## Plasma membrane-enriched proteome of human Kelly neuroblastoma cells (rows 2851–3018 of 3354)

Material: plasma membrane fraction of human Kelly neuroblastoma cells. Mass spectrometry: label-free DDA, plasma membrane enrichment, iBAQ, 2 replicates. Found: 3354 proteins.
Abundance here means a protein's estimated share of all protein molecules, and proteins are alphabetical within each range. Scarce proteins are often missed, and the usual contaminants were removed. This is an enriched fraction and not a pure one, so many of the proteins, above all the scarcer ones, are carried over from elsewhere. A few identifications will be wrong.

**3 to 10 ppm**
{"gene": "AAR2", "name": "Protein AAR2 homolog"}
{"gene": "ABCA5", "name": "Cholesterol transporter ABCA5"}
{"gene": "ACAA1", "name": "3-ketoacyl-CoA thiolase, peroxisomal"}
{"gene": "ACOT8", "name": "Acyl-coenzyme A thioesterase 8"}
{"gene": "ADAM11", "name": "Disintegrin and metalloproteinase domain-containing protein 11"}
{"gene": "ADGRB3", "name": "Adhesion G protein-coupled receptor B3"}
{"gene": "AKR7A2", "name": "Aflatoxin B1 aldehyde reductase member 2"}
{"gene": "ANAPC7", "name": "Anaphase-promoting complex subunit 7"}
{"gene": "AP1AR", "name": "AP-1 complex-associated regulatory protein"}
{"gene": "ARFIP1", "name": "Arfaptin-1"}
{"gene": "ARHGAP17", "name": "Rho GTPase-activating protein 17"}
{"gene": "ARMC6", "name": "Armadillo repeat-containing protein 6"}
{"gene": "ARMCX1", "name": "Armadillo repeat-containing X-linked protein 1"}
{"gene": "AS3MT", "name": "Arsenite methyltransferase"}
{"gene": "ASCC2", "name": "Activating signal cointegrator 1 complex subunit 2"}
{"gene": "ATP7B", "name": "Copper-transporting ATPase 2"}
{"gene": "AVL9", "name": "Late secretory pathway protein AVL9 homolog"}
{"gene": "B3GLCT", "name": "Beta-1,3-glucosyltransferase"}
{"gene": "BARGIN/SH3BP1", "name": "Bargin"}
{"gene": "BPTF", "name": "Nucleosome-remodeling factor subunit BPTF"}
{"gene": "CACNB3", "name": "Voltage-dependent L-type calcium channel subunit beta-3"}
{"gene": "CAST", "name": "Calpastatin"}
{"gene": "CCDC22", "name": "Coiled-coil domain-containing protein 22"}
{"gene": "CENPF", "name": "Centromere protein F"}
{"gene": "CEP131", "name": "Centrosomal protein of 131 kDa"}
{"gene": "CEP72", "name": "Centrosomal protein of 72 kDa"}
{"gene": "CHD3", "name": "Chromodomain-helicase-DNA-binding protein 3"}
{"gene": "CHRNA5", "name": "Neuronal acetylcholine receptor subunit alpha-5"}
{"gene": "CIMAP1B", "name": "Ciliary microtubule associated protein 1B"}
{"gene": "CLSTN3", "name": "Calsyntenin-3"}
{"gene": "CMIP", "name": "C-Maf-inducing protein"}
{"gene": "CNOT3", "name": "CCR4-NOT transcription complex subunit 3"}
{"gene": "CPSF2", "name": "Cleavage and polyadenylation specificity factor subunit 2"}
{"gene": "CTSF", "name": "Cathepsin F"}
{"gene": "CUL5", "name": "Cullin-5"}
{"gene": "DCUN1D1", "name": "DCN1-like protein 1"}
{"gene": "DDX24", "name": "ATP-dependent RNA helicase DDX24"}
{"gene": "DDX27", "name": "Probable ATP-dependent RNA helicase DDX27"}
{"gene": "DGKB", "name": "Diacylglycerol kinase beta"}
{"gene": "DGKE", "name": "Diacylglycerol kinase epsilon"}
{"gene": "DLGAP4", "name": "Disks large-associated protein 4"}
{"gene": "DNAJC1", "name": "DnaJ homolog subfamily C member 1"}
{"gene": "DOLK", "name": "Dolichol kinase"}
{"gene": "DRG2", "name": "Developmentally-regulated GTP-binding protein 2"}
{"gene": "DST", "name": "Dystonin"}
{"gene": "DVL2", "name": "Segment polarity protein dishevelled homolog DVL-2"}
{"gene": "EDEM3", "name": "ER degradation-enhancing alpha-mannosidase-like protein 3"}
{"gene": "ENDOD1", "name": "Endonuclease domain-containing 1 protein"}
{"gene": "ENTPD6", "name": "Ectonucleoside triphosphate diphosphohydrolase 6"}
{"gene": "EXT1", "name": "Exostosin-1"}
{"gene": "FECH", "name": "Ferrochelatase, mitochondrial"}
{"gene": "FGFR2", "name": "Fibroblast growth factor receptor 2"}
{"gene": "FKRP", "name": "Ribitol 5-phosphate transferase FKRP"}
{"gene": "FLAD1", "name": "FAD synthase"}
{"gene": "FURIN", "name": "Furin"}
{"gene": "GAPVD1", "name": "GTPase-activating protein and VPS9 domain-containing protein 1"}
{"gene": "GMPS", "name": "GMP synthase [glutamine-hydrolyzing]"}
{"gene": "GNA12", "name": "Guanine nucleotide-binding protein subunit alpha-12"}
{"gene": "GOLGA2", "name": "Golgin subfamily A member 2"}
{"gene": "GOLGA3", "name": "Golgin subfamily A member 3"}
{"gene": "GRIK2", "name": "Glutamate receptor ionotropic, kainate 2"}
{"gene": "GRIPAP1", "name": "GRIP1-associated protein 1"}
{"gene": "GTF2H1", "name": "General transcription factor IIH subunit 1"}
{"gene": "HACL1", "name": "2-hydroxyacyl-CoA lyase 1"}
{"gene": "HAGH", "name": "Hydroxyacylglutathione hydrolase, mitochondrial"}
{"gene": "HAUS7", "name": "HAUS augmin-like complex subunit 7"}
{"gene": "HDGFL2", "name": "Hepatoma-derived growth factor-related protein 2"}
{"gene": "HNRNPH2", "name": "Heterogeneous nuclear ribonucleoprotein H2"}
{"gene": "HUWE1", "name": "E3 ubiquitin-protein ligase HUWE1"}
{"gene": "INPP5K", "name": "Inositol polyphosphate 5-phosphatase K"}
{"gene": "IPO11", "name": "Importin-11"}
{"gene": "IPO8", "name": "Importin-8"}
{"gene": "KCNH1", "name": "Voltage-gated delayed rectifier potassium channel KCNH1"}
{"gene": "KLRG2", "name": "Killer cell lectin-like receptor subfamily G member 2"}
{"gene": "LARP4", "name": "La-related protein 4"}
{"gene": "LRFN3", "name": "Leucine-rich repeat and fibronectin type-III domain-containing protein 3"}
{"gene": "LRP12", "name": "Low-density lipoprotein receptor-related protein 12"}
{"gene": "LRP6", "name": "Low-density lipoprotein receptor-related protein 6"}
{"gene": "LRRN3", "name": "Leucine-rich repeat neuronal protein 3"}
{"gene": "MACO1", "name": "Macoilin"}
{"gene": "MAP7D1", "name": "MAP7 domain-containing protein 1"}
{"gene": "MERTK", "name": "Tyrosine-protein kinase Mer"}
{"gene": "MPP3", "name": "MAGUK p55 subfamily member 3"}
{"gene": "MRPS18A", "name": "Large ribosomal subunit protein mL66"}
{"gene": "MTFR1", "name": "Mitochondrial fission regulator 1"}
{"gene": "MUL1", "name": "Mitochondrial ubiquitin ligase activator of NFKB 1"}
{"gene": "MYCBP2", "name": "E3 ubiquitin-protein ligase MYCBP2"}
{"gene": "NBEA", "name": "Neurobeachin"}
{"gene": "NCR3LG1", "name": "Natural cytotoxicity triggering receptor 3 ligand 1"}
{"gene": "NDST1", "name": "Bifunctional heparan sulfate N-deacetylase/N-sulfotransferase 1"}
{"gene": "NEDD4", "name": "E3 ubiquitin-protein ligase NEDD4"}
{"gene": "NELFCD", "name": "Negative elongation factor C/D"}
{"gene": "NEU3", "name": "Sialidase-3"}
{"gene": "NLN", "name": "Neurolysin, mitochondrial"}
{"gene": "NOB1", "name": "RNA-binding protein NOB1"}
{"gene": "NUP42", "name": "Nucleoporin NUP42"}
{"gene": "OLFM1", "name": "Noelin"}
{"gene": "OPTN", "name": "Optineurin"}
{"gene": "OSBP", "name": "Oxysterol-binding protein 1"}
{"gene": "OSBPL9", "name": "Oxysterol-binding protein-related protein 9"}
{"gene": "PAK1", "name": "Serine/threonine-protein kinase PAK 1"}
{"gene": "PCDH19", "name": "Protocadherin-19"}
{"gene": "PDS5B", "name": "Sister chromatid cohesion protein PDS5 homolog B"}
{"gene": "PLEKHO1", "name": "Pleckstrin homology domain-containing family O member 1"}
{"gene": "POLR1E", "name": "DNA-directed RNA polymerase I subunit RPA49"}
{"gene": "POLRMT", "name": "DNA-directed RNA polymerase, mitochondrial"}
{"gene": "PPA2", "name": "Inorganic pyrophosphatase 2, mitochondrial"}
{"gene": "PPFIBP2", "name": "Liprin-beta-2"}
{"gene": "PPM1B", "name": "Protein phosphatase 1B"}
{"gene": "PPP1R12A", "name": "Protein phosphatase 1 regulatory subunit 12A"}
{"gene": "PPP4C", "name": "Serine/threonine-protein phosphatase 4 catalytic subunit"}
{"gene": "PPP6R3", "name": "Serine/threonine-protein phosphatase 6 regulatory subunit 3"}
{"gene": "PRIM1", "name": "DNA primase small subunit"}
{"gene": "PWP2", "name": "Periodic tryptophan protein 2 homolog"}
{"gene": "RAB11FIP2", "name": "Rab11 family-interacting protein 2"}
{"gene": "RAB3GAP1", "name": "Rab3 GTPase-activating protein catalytic subunit"}
{"gene": "RABL6", "name": "Rab-like protein 6"}
{"gene": "RAD21", "name": "Double-strand-break repair protein rad21 homolog"}
{"gene": "RALGAPB", "name": "Ral GTPase-activating protein subunit beta"}
{"gene": "RCL1", "name": "RNA 3'-terminal phosphate cyclase-like protein"}
{"gene": "RFC1", "name": "Replication factor C subunit 1"}
{"gene": "RGS5", "name": "Regulator of G-protein signaling 5"}
{"gene": "RNASET2", "name": "Ribonuclease T2"}
{"gene": "RNF149", "name": "E3 ubiquitin-protein ligase RNF149"}
{"gene": "ROCK1", "name": "Rho-associated protein kinase 1"}
{"gene": "RRP15", "name": "RRP15-like protein"}
{"gene": "SDHAF2", "name": "Succinate dehydrogenase assembly factor 2, mitochondrial"}
{"gene": "SEC16A", "name": "Protein transport protein Sec16A"}
{"gene": "SEC31A", "name": "Protein transport protein Sec31A"}
{"gene": "SEMA4B", "name": "Semaphorin-4B"}
{"gene": "SERPINB6", "name": "Serpin B6"}
{"gene": "SH3GLB1", "name": "Endophilin-B1"}
{"gene": "SKIC3", "name": "Superkiller complex protein 3"}
{"gene": "SLC27A2", "name": "Long-chain fatty acid transport protein 2"}
{"gene": "SLC29A2", "name": "Equilibrative nucleoside transporter 2"}
{"gene": "SLC36A4", "name": "Neutral amino acid uniporter 4"}
{"gene": "SLC44A5", "name": "Choline transporter-like protein 5"}
{"gene": "SMARCAD1", "name": "SWI/SNF-related matrix-associated actin-dependent regulator of chromatin subfamily A containing DEAD/H box 1"}
{"gene": "SMARCC1", "name": "SWI/SNF complex subunit SMARCC1"}
{"gene": "SMG6", "name": "Telomerase-binding protein EST1A"}
{"gene": "SOS1", "name": "Son of sevenless homolog 1"}
{"gene": "SPAG9", "name": "C-Jun-amino-terminal kinase-interacting protein 4"}
{"gene": "SPATS2L", "name": "SPATS2-like protein"}
{"gene": "SULF2", "name": "Extracellular sulfatase Sulf-2"}
{"gene": "TBC1D5", "name": "TBC1 domain family member 5"}
{"gene": "TBL3", "name": "Transducin beta-like protein 3"}
{"gene": "TELO2", "name": "Telomere length regulation protein TEL2 homolog"}
{"gene": "TFB2M", "name": "Dimethyladenosine transferase 2, mitochondrial"}
{"gene": "TFCP2", "name": "Alpha-globin transcription factor CP2"}
{"gene": "THBS3", "name": "Thrombospondin-3"}
{"gene": "TMEM132C", "name": "Transmembrane protein 132C"}
{"gene": "TMEM39A", "name": "Transmembrane protein 39A"}
{"gene": "TNFRSF21", "name": "Tumor necrosis factor receptor superfamily member 21"}
{"gene": "TRPM7", "name": "Transient receptor potential cation channel subfamily M member 7"}
{"gene": "UBA3", "name": "NEDD8-activating enzyme E1 catalytic subunit"}
{"gene": "UBFD1", "name": "Ubiquitin domain-containing protein UBFD1"}
{"gene": "UBR4", "name": "E3 ubiquitin-protein ligase UBR4"}
{"gene": "UGCG", "name": "Ceramide glucosyltransferase"}
{"gene": "ULK1", "name": "Serine/threonine-protein kinase ULK1"}
{"gene": "UPF1", "name": "Regulator of nonsense transcripts 1"}
{"gene": "USP22", "name": "Ubiquitin carboxyl-terminal hydrolase 22"}
{"gene": "UXT", "name": "Protein UXT"}
{"gene": "VPS13C", "name": "Intermembrane lipid transfer protein VPS13C"}
{"gene": "VPS25", "name": "Vacuolar protein-sorting-associated protein 25"}
{"gene": "VPS35L", "name": "VPS35 endosomal protein-sorting factor-like"}
{"gene": "WASHC4", "name": "WASH complex subunit 4"}
{"gene": "WDR11", "name": "WD repeat-containing protein 11"}
{"gene": "WNK1", "name": "Serine/threonine-protein kinase WNK1"}